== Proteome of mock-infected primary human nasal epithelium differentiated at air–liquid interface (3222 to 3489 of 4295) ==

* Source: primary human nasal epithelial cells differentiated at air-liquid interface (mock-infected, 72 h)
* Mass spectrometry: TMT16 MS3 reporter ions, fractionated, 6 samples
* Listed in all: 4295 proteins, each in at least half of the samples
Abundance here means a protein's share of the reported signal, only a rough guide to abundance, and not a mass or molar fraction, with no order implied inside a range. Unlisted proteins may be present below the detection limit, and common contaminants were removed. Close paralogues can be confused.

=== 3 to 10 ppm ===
* AAK1 (AP2-associated protein kinase 1) [Q2M2I8]
* ABCF2 (ATP-binding cassette sub-family F member 2) [Q9UG63]
* ACACA (Acetyl-CoA carboxylase 1) [Q13085]
* ACP6 (Lysophosphatidic acid phosphatase type 6) [Q9NPH0]
* ACTBL2 (Beta-actin-like protein 2) [Q562R1]
* ADGRF1 (Adhesion G-protein coupled receptor F1) [Q5T601]
* ALG11 (GDP-Man:Man(3)GlcNAc(2)-PP-Dol alpha-1,2-mannosyltransferase) [Q2TAA5]
* ANXA6 (Annexin A6) [P08133]
* APP (Amyloid-beta precursor protein) [P05067]
* ARHGAP35 (Rho GTPase-activating protein 35) [Q9NRY4]
* ARHGAP5 (Rho GTPase-activating protein 5) [Q13017]
* ARHGEF5/ARHGEF35 (Rho guanine nucleotide exchange factor 5) [Q12774]
* ASCC3 (Activating signal cointegrator 1 complex subunit 3) [Q8N3C0]
* ATAT1 (Alpha-tubulin N-acetyltransferase 1) [Q5SQI0]
* ATG16L1 (Autophagy-related protein 16-1) [Q676U5]
* ATL2 (Atlastin-2) [Q8NHH9]
* ATP11B (Phospholipid-transporting ATPase IF) [Q9Y2G3]
* B3GAT3/ZBTB32/LZTS2/… (Galactosylgalactosylxylosylprotein 3-beta-glucuronosyltransferase 3) [O94766]
* BCL2L13 (Bcl-2-like protein 13) [Q9BXK5]
* BIN3 (Bridging integrator 3) [Q9NQY0]
* BNIP1 (Vesicle transport protein SEC20) [Q12981]
* BST1 (ADP-ribosyl cyclase/cyclic ADP-ribose hydrolase 2) [Q10588]
* C2CD5 (C2 domain-containing protein 5) [Q86YS7]
* CAMK1D (Calcium/calmodulin-dependent protein kinase type 1D) [Q8IU85]
* CAMSAP3 (Calmodulin-regulated spectrin-associated protein 3) [Q9P1Y5]
* CARMIL1 (F-actin-uncapping protein LRRC16A) [Q5VZK9]
* CASP1 (Caspase-1) [P29466]
* CCDC138 (Coiled-coil domain-containing protein 138) [Q96M89]
* CCDC157 (Coiled-coil domain-containing protein 157) [Q569K6]
* CCDC33 (Coiled-coil domain-containing protein 33) [Q8N5R6]
* CCDC57 (Coiled-coil domain-containing protein 57) [Q2TAC2]
* CCDC74A/CCDC74B (Coiled-coil domain-containing protein 74A) [Q96AQ1]
* CCDC91 (Coiled-coil domain-containing protein 91) [Q7Z6B0]
* CD109 (CD109 antigen) [Q6YHK3]
* CD40 (Tumor necrosis factor receptor superfamily member 5) [P25942]
* CDHR3 (Cadherin-related family member 3) [Q6ZTQ4]
* CDKN1B (Cyclin-dependent kinase inhibitor 1B) [P46527]
* CEP164 (Centrosomal protein of 164 kDa) [Q9UPV0]
* CEP89 (Centrosomal protein of 89 kDa) [Q96ST8]
* CEP95 (Centrosomal protein of 95 kDa) [Q96GE4]
* CFAP184 (Cilia- and flagella-associated protein 184) [Q2M329]
* CFAP61 (Cilia- and flagella-associated protein 61) [Q8NHU2]
* CFAP69 (Cilia- and flagella-associated protein 69) [A5D8W1]
* CFAP90 (Cilia- and flagella-associated protein 90) [A4QMS7]
* CFAP95 (Cilia- and flagella-associated protein 95) [Q5VTT2]
* CHP1 (Calcineurin B homologous protein 1) [Q99653]
* CLPX (ATP-dependent clpX-like chaperone, mitochondrial) [O76031]
* COG1 (Conserved oligomeric Golgi complex subunit 1) [Q8WTW3]
* COG2 (Conserved oligomeric Golgi complex subunit 2) [Q14746]
* COL6A1 (Collagen alpha-1(VI) chain) [P12109]
* COQ3 (Ubiquinone biosynthesis O-methyltransferase, mitochondrial) [Q9NZJ6]
* COQ8A (Atypical kinase COQ8A, mitochondrial) [Q8NI60]
* COTL1 (Coactosin-like protein) [Q14019]
* CPD (Carboxypeptidase D) [O75976]
* CSTF1 (Cleavage stimulation factor subunit 1) [Q05048]
* CYP20A1 (Cytochrome P450 20A1) [Q6UW02]
* DDX39A (ATP-dependent RNA helicase DDX39A) [O00148]
* DHX29 (ATP-dependent RNA helicase DHX29) [Q7Z478]
* DNAAF1 (Dynein axonemal assembly factor 1) [Q8NEP3]
* DPF2 (Zinc finger protein ubi-d4) [Q92785]
* DRC1 (Dynein regulatory complex protein 1) [Q96MC2]
* DUSP23 (Dual specificity protein phosphatase 23) [Q9BVJ7]
* DVL1P1/DVL1 (Putative segment polarity protein dishevelled homolog DVL1P1) [P54792]
* ECSIT (Evolutionarily conserved signaling intermediate in Toll pathway, mitochondrial) [Q9BQ95]
* EIPR1 (EARP and GARP complex-interacting protein 1) [Q53HC9]
* ENKD1 (Enkurin domain-containing protein 1) [Q9H0I2]
* ENPP3 (Ectonucleotide pyrophosphatase/phosphodiesterase family member 3) [O14638]
* EPB41L2 (Band 4.1-like protein 2) [O43491]
* ERCC4 (DNA repair endonuclease XPF) [Q92889]
* ESRP1 (Epithelial splicing regulatory protein 1) [Q6NXG1]
* EXD2 (Exonuclease 3'-5' domain-containing protein 2) [Q9NVH0]
* EXOG (Nuclease EXOG, mitochondrial) [Q9Y2C4]
* EXOSC6 (Exosome complex component MTR3) [Q5RKV6]
* FADS2 (Acyl-CoA 6-desaturase) [O95864]
* FAM114A2 (Protein FAM114A2) [Q9NRY5]
* FAM98C (Protein FAM98C) [Q17RN3]
* FAT2 (Protocadherin Fat 2) [Q9NYQ8]
* FBXO22 (F-box only protein 22) [Q8NEZ5]
* FECH (Ferrochelatase, mitochondrial) [P22830]
* FHIT (Bis(5'-adenosyl)-triphosphatase) [P49789]
* FLAD1 (FAD synthase) [Q8NFF5]
* FTO (Alpha-ketoglutarate-dependent dioxygenase FTO) [Q9C0B1]
* GALT (Galactose-1-phosphate uridylyltransferase) [P07902]
* GCSH (Glycine cleavage system H protein, mitochondrial) [P23434]
* GGPS1 (Geranylgeranyl pyrophosphate synthase) [O95749]
* GNA14 (Guanine nucleotide-binding protein subunit alpha-14) [O95837]
* GPC1 (Glypican-1) [P35052]
* GPRC5C (G-protein coupled receptor family C group 5 member C) [Q9NQ84]
* GRSF1 (G-rich sequence factor 1) [Q12849]
* GTF2A2 (Transcription initiation factor IIA subunit 2) [P52657]
* HCCS (Holocytochrome c-type synthase) [P53701]
* HECTD3 (E3 ubiquitin-protein ligase HECTD3) [Q5T447]
* HIP1R (Huntingtin-interacting protein 1-related protein) [O75146]
* HYI (Putative hydroxypyruvate isomerase) [Q5T013]
* IFT43 (Intraflagellar transport protein 43 homolog) [Q96FT9]
* IKBKG (NF-kappa-B essential modulator) [Q9Y6K9]
* IMP4 (U3 small nucleolar ribonucleoprotein protein IMP4) [Q96G21]
* INPP1 (Inositol polyphosphate 1-phosphatase) [P49441]
* IQCB1 (IQ calmodulin-binding motif-containing protein 1) [Q15051]
* IRF2BP2 (Interferon regulatory factor 2-binding protein 2) [Q7Z5L9]
* ISCA2 (Iron-sulfur cluster assembly 2 homolog, mitochondrial) [Q86U28]
* ITPRID2 (Protein ITPRID2) [P28290]
* IWS1 (Protein IWS1 homolog) [Q96ST2]
* KEAP1 (Kelch-like ECH-associated protein 1) [Q14145]
* KRAS (GTPase KRas) [P01116]
* LAMTOR1 (Ragulator complex protein LAMTOR1) [Q6IAA8]
* LGALS8 (Galectin-8) [O00214]
* LIMD1 (LIM domain-containing protein 1) [Q9UGP4]
* LPCAT2 (Lysophosphatidylcholine acyltransferase 2) [Q7L5N7]
* LPCAT3 (Lysophospholipid acyltransferase 5) [Q6P1A2]
* LRRC34 (Leucine-rich repeat-containing protein 34) [Q8IZ02]
* LSM14A (Protein LSM14 homolog A) [Q8ND56]
* LUZP1 (Leucine zipper protein 1) [Q86V48]
* MAP3K6 (Mitogen-activated protein kinase kinase kinase 6) [O95382]
* MAP9 (Microtubule-associated protein 9) [Q49MG5]
* MAVS (Mitochondrial antiviral-signaling protein) [Q7Z434]
* MBD2 (Methyl-CpG-binding domain protein 2) [Q9UBB5]
* METTL16 (RNA N(6)-adenosine-methyltransferase METTL16) [Q86W50]
* MFSD10 (Major facilitator superfamily domain-containing protein 10) [Q14728]
* MICALL1 (MICAL-like protein 1) [Q8N3F8]
* MICU2 (Calcium uptake protein 2, mitochondrial) [Q8IYU8]
* MOV10 (Helicase MOV-10) [Q9HCE1]
* MPRIP (Myosin phosphatase Rho-interacting protein) [Q6WCQ1]
* MRPL19 (Large ribosomal subunit protein bL19m) [P49406]
* MRPL24 (Large ribosomal subunit protein uL24m) [Q96A35]
* MRPL3 (Large ribosomal subunit protein uL3m) [P09001]
* MRPL38 (Large ribosomal subunit protein mL38) [Q96DV4]
* MRPL47 (Large ribosomal subunit protein uL29m) [Q9HD33]
* MRPL48 (Large ribosomal subunit protein mL48) [Q96GC5]
* MRPS17 (Small ribosomal subunit protein uS17m) [Q9Y2R5]
* MRPS25 (Small ribosomal subunit protein mS25) [P82663]
* MRPS35 (Small ribosomal subunit protein mS35) [P82673]
* MTIF2 (Translation initiation factor IF-2, mitochondrial) [P46199]
* MTPAP (Poly(A) RNA polymerase, mitochondrial) [Q9NVV4]
* MTX1 (Metaxin-1) [Q13505]
* MUC13 (Mucin-13) [Q9H3R2]
* MVB12A (Multivesicular body subunit 12A) [Q96EY5]
* MYEF2 (Myelin expression factor 2) [Q9P2K5]
* NAAA (N-acylethanolamine-hydrolyzing acid amidase) [Q02083]
* NCDN (Neurochondrin) [Q9UBB6]
* NDUFB3 (NADH dehydrogenase [ubiquinone] 1 beta subcomplex subunit 3) [O43676]
* NEK5/GJC2 (Serine/threonine-protein kinase Nek5) [Q6P3R8]
* NEK9 (Serine/threonine-protein kinase Nek9) [Q8TD19]
* NFIA (Nuclear factor 1 A-type) [Q12857]
* NOC2L (Nucleolar complex protein 2 homolog) [Q9Y3T9]
* NUBP1 (Cytosolic Fe-S cluster assembly factor NUBP1) [P53384]
* NUDCD3 (NudC domain-containing protein 3) [Q8IVD9]
* NUDT1 (Oxidized purine nucleoside triphosphate hydrolase) [P36639]
* NUDT3 (Diphosphoinositol polyphosphate phosphohydrolase 1) [O95989]
* NUDT9 (ADP-ribose pyrophosphatase, mitochondrial) [Q9BW91]
* OAS1 (2'-5'-oligoadenylate synthase 1) [P00973]
* OCLN (Occludin) [Q16625]
* OXSM (3-oxoacyl-[acyl-carrier-protein] synthase, mitochondrial) [Q9NWU1]
* P4HA1 (Prolyl 4-hydroxylase subunit alpha-1) [P13674]
* PCID2 (PCI domain-containing protein 2) [Q5JVF3]
* PCP4L1 (Purkinje cell protein 4-like protein 1) [A6NKN8]
* PCYOX1L (Prenylcysteine oxidase 1-like) [Q8NBM8]
* PDCD11 (Protein RRP5 homolog) [Q14690]
* PEX1 (Peroxisomal ATPase PEX1) [O43933]
* PEX11G (Peroxisomal membrane protein 11C) [Q96HA9]
* PHF3 (PHD finger protein 3) [Q92576]
* PLAC8 (Placenta-specific gene 8 protein) [Q9NZF1]
* PLCB4 (1-phosphatidylinositol 4,5-bisphosphate phosphodiesterase beta-4) [Q15147]
* PLEKHF2 (Pleckstrin homology domain-containing family F member 2) [Q9H8W4]
* PNKD (Probable thioesterase PNKD) [Q8N490]
* PNO1 (RNA-binding protein PNO1) [Q9NRX1]
* POLR2C (DNA-directed RNA polymerase II subunit RPB3) [P19387]
* POTED (POTE ankyrin domain family member D) [Q86YR6]
* PPIL4 (Peptidyl-prolyl cis-trans isomerase-like 4) [Q8WUA2]
* PPM1B (Protein phosphatase 1B) [O75688]
* PPP1R12A (Protein phosphatase 1 regulatory subunit 12A) [O14974]
* PPP4C (Serine/threonine-protein phosphatase 4 catalytic subunit) [P60510]
* PRCC (Proline-rich protein PRCC) [Q92733]
* PRKACG (cAMP-dependent protein kinase catalytic subunit gamma) [P22612]
* PRUNE1 (Exopolyphosphatase PRUNE1) [Q86TP1]
* PTGES (Prostaglandin E synthase) [O14684]
* PTK2B (Protein-tyrosine kinase 2-beta) [Q14289]
* QTRT1 (Queuine tRNA-ribosyltransferase catalytic subunit 1) [Q9BXR0]
* RAB11FIP1 (Rab11 family-interacting protein 1) [Q6WKZ4]
* RAB12 (Ras-related protein Rab-12) [Q6IQ22]
* RAB2B (Ras-related protein Rab-2B) [Q8WUD1]
* RABGGTB (Geranylgeranyl transferase type-2 subunit beta) [P53611]
* RALBP1 (RalA-binding protein 1) [Q15311]
* RAP2C/RAP2B/RAP2A (Ras-related protein Rap-2c) [Q9Y3L5]
* RBM28 (RNA-binding protein 28) [Q9NW13]
* REPS1 (RalBP1-associated Eps domain-containing protein 1) [Q96D71]
* RFX2 (DNA-binding protein RFX2) [P48378]
* RFX3 (Transcription factor RFX3) [P48380]
* RHOT1 (Mitochondrial Rho GTPase 1) [Q8IXI2]
* RIPK1 (Receptor-interacting serine/threonine-protein kinase 1) [Q13546]
* RPS4Y2 (Small ribosomal subunit protein eS4, Y isoform 2) [Q8TD47]
* RRAS (Ras-related protein R-Ras) [P10301]
* RRP9 (U3 small nucleolar RNA-interacting protein 2) [O43818]
* RSF1 (Remodeling and spacing factor 1) [Q96T23]
* RTF1 (RNA polymerase-associated protein RTF1 homolog) [Q92541]
* SAMD9 (Sterile alpha motif domain-containing protein 9) [Q5K651]
* SAP30BP (SAP30-binding protein) [Q9UHR5]
* SCAF11 (Protein SCAF11) [Q99590]
* SDCBP (Syntenin-1) [O00560]
* SDF4 (45 kDa calcium-binding protein) [Q9BRK5]
* SEMA4B (Semaphorin-4B) [Q9NPR2]
* SH3BP1/BARGIN (SH3 domain-binding protein 1) [Q9Y3L3]
* SHC1 (SHC-transforming protein 1) [P29353]
* SLC2A1 (Solute carrier family 2, facilitated glucose transporter member 1) [P11166]
* SLC30A1 (Proton-coupled zinc antiporter SLC30A1) [Q9Y6M5]
* SLC30A7 (Zinc transporter 7) [Q8NEW0]
* SLC33A1 (Acetyl-coenzyme A transporter 1) [O00400]
* SLC67A1 (Solute carrier family 67 member A1) [Q96BI1]
* SMAD2 (Mothers against decapentaplegic homolog 2) [Q15796]
* SMARCA2 (SWI/SNF-related matrix-associated actin-dependent regulator of chromatin subfamily A member 2) [P51531]
* SMARCC1 (SWI/SNF complex subunit SMARCC1) [Q92922]
* SNF8 (Vacuolar-sorting protein SNF8) [Q96H20]
* SPAG8 (Sperm-associated antigen 8) [Q99932]
* SPINT2 (Kunitz-type protease inhibitor 2) [O43291]
* SRCIN1 (SRC kinase signaling inhibitor 1) [Q9C0H9]
* STAU2 (Double-stranded RNA-binding protein Staufen homolog 2) [Q9NUL3]
* STK24 (Serine/threonine-protein kinase 24) [Q9Y6E0]
* STRN4 (Striatin-4) [Q9NRL3]
* STX5 (Syntaxin-5) [Q13190]
* SUMF1 (Formylglycine-generating enzyme) [Q8NBK3]
* SUPV3L1 (ATP-dependent RNA helicase SUPV3L1, mitochondrial) [Q8IYB8]
* SYK (Tyrosine-protein kinase SYK) [P43405]
* SZRD1 (SUZ RNA-binding domain-containing) [Q7Z422]
* TAMM41 (Phosphatidate cytidylyltransferase, mitochondrial) [Q96BW9]
* TBC1D31 (TBC1 domain family member 31) [Q96DN5]
* TBC1D9B (TBC1 domain family member 9B) [Q66K14]
* TCHH (Trichohyalin) [Q07283]
* THBS1 (Thrombospondin-1) [P07996]
* THTPA (Thiamine-triphosphatase) [Q9BU02]
* TIMM21 (Mitochondrial import inner membrane translocase subunit Tim21) [Q9BVV7]
* TMED3 (Transmembrane emp24 domain-containing protein 3) [Q9Y3Q3]
* TMEM11 (Transmembrane protein 11, mitochondrial) [P17152]
* TMPRSS2 (Transmembrane protease serine 2) [O15393]
* TNPO2 (Transportin-2) [O14787]
* TOM1L2 (TOM1-like protein 2) [Q6ZVM7]
* TOR1A (Torsin-1A) [O14656]
* TOR1B (Torsin-1B) [O14657]
* TPD52L2 (Tumor protein D54) [O43399]
* TRAPPC11 (Trafficking protein particle complex subunit 11) [Q7Z392]
* TRIM16 (Tripartite motif-containing protein 16) [O95361]
* TRIQK (Triple QxxK/R motif-containing protein) [Q629K1]
* TSSC4 (U5 small nuclear ribonucleoprotein TSSC4) [Q9Y5U2]
* TTC1 (Tetratricopeptide repeat protein 1) [Q99614]
* TUBB3 (Tubulin beta-3 chain) [Q13509]
* UACA (Uveal autoantigen with coiled-coil domains and ankyrin repeats) [Q9BZF9]
* UBE2V2 (Ubiquitin-conjugating enzyme E2 variant 2) [Q15819]
* UBL4A (Ubiquitin-like protein 4A) [P11441]
* USE1 (Vesicle transport protein USE1) [Q9NZ43]
* USP4 (Ubiquitin carboxyl-terminal hydrolase 4) [Q13107]
* USP8 (Ubiquitin carboxyl-terminal hydrolase 8) [P40818]
* UTP14A/UTP14C (U3 small nucleolar RNA-associated protein 14 homolog A) [Q9BVJ6]
* UTP18 (U3 small nucleolar RNA-associated protein 18 homolog) [Q9Y5J1]
* VPS26C (Vacuolar protein sorting-associated protein 26C) [O14972]
* VPS35L (VPS35 endosomal protein-sorting factor-like) [Q7Z3J2]
* VPS4A (Vacuolar protein sorting-associated protein 4A) [Q9UN37]
* VPS51 (Vacuolar protein sorting-associated protein 51 homolog) [Q9UID3]
* VPS52 (Vacuolar protein sorting-associated protein 52 homolog) [Q8N1B4]
* VPS53 (Vacuolar protein sorting-associated protein 53 homolog) [Q5VIR6]
* VSNL1/HPCAL4 (Visinin-like protein 1) [P62760]
* WASH6P/WASHC1/WASH4P (WAS protein family homolog 6) [Q9NQA3]
* WDR13 (WD repeat-containing protein 13) [Q9H1Z4]
* WDR47 (WD repeat-containing protein 47) [O94967]
* WNT4 (Protein Wnt-4) [P56705]
* WRNIP1 (ATPase WRNIP1) [Q96S55]
* XPNPEP3 (Xaa-Pro aminopeptidase 3) [Q9NQH7]
* YARS2 (Tyrosine--tRNA ligase, mitochondrial) [Q9Y2Z4]
* ZBTB7A (Zinc finger and BTB domain-containing protein 7A) [O95365]
* ZFPL1 (Zinc finger protein-like 1) [O95159]